Expressed protein (LOC_Os10g11110), Oryza sativa

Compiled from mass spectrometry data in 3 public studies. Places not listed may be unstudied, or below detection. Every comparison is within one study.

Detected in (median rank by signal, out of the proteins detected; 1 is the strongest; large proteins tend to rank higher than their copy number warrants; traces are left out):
leaf (Oryza sativa with Magnaporthe oryzae) [#1200 of 2300 (1 study)]
seed [#2900 of 6000 (1 study)]
leaf [#4100 of 7500 (3 studies, 2000 to 5200)]